Oryza sativa OSJNBb0081B07.10 Os03g0823700 protein

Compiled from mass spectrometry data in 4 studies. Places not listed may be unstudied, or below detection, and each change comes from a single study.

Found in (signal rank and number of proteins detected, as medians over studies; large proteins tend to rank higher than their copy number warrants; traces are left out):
seed  rank 2400 of 6000 (1 study)
leaf  rank 5200 of 7800 (3 studies, 2000 to 5200)

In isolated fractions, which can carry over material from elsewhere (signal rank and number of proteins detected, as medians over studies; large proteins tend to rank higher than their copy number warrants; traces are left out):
etiolated seedling, plasma membrane  rank 360 of 1500 (1 study)